PDIL1-4, Protein disulfide isomerase-like 1-4, Oryza sativa [Q67IX6]

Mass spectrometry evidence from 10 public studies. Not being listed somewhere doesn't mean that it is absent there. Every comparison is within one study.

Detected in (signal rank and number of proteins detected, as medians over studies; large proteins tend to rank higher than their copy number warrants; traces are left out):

- seed  no. 110 of 6000 (1 study)
- seedling  no. 750 of 4200 (1 study)
- cultured cells  no. 550 of 1900 (1 study)
- shoot  no. 1000 of 4300 (1 study)
- shoot (Oryza sativa with Rhizoctonia solani)  no. 1000 of 4300 (1 study)
- anther  no. 690 of 1700 (1 study)
- leaf  no. 1800 of 7500 (5 studies, 1100 to 3500)
- leaf (Oryza sativa with Magnaporthe oryzae)  no. 1100 of 2300 (1 study)

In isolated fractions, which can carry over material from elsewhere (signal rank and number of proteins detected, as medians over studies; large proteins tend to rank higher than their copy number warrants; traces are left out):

- mature grain, starch granules  no. 59 of 1200 (1 study)
- shoot, extracellular vesicles (Oryza sativa with Rhizoctonia solani)  no. 830 of 3300 (1 study)
- shoot, extracellular vesicles  no. 930 of 3900 (1 study)

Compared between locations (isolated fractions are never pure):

- Oryza sativa; seed vs leaf: 16-fold higher (n=3)